## WBP11 Uncharacterized protein in Gallus gallus

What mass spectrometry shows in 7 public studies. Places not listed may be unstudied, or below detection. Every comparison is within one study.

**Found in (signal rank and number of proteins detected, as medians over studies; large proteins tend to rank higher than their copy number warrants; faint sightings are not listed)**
bursa of Fabricius (Gallus gallus with Reticuloendotheliosis virus)	rank 400 of 5600 (1 study)
DT40 cells	rank 1200 of 5100 (2 studies, 810 to 1600)
chondrogenic micromass culture	rank 1700 of 5900 (1 study)
midbrain	rank 1800 of 5800 (1 study)
brain	rank 2400 of 6300 (1 study)

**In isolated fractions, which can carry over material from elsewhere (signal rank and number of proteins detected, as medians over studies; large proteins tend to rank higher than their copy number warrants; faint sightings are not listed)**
DT40 cells, chromatin	rank 400 of 4200 (1 study)

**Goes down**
day 15 vs day 1 of chondrogenic culture [chondrogenic micromass cultures from chicken embryonic limb bud chondroprogenitor cells]: 1.5-fold (n=3)
day 6 vs day 1 of chondrogenic culture [chondrogenic micromass cultures from chicken embryonic limb bud chondroprogenitor cells]: 1.7-fold (n=3)

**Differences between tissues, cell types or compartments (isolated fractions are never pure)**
migrasomes (collagen) vs cell body [Gallus gallus embryo cells]: 2.3-fold lower (n=3)
migrasomes (trypsin) vs cell body [Gallus gallus embryo cells]: 2.6-fold lower (n=2)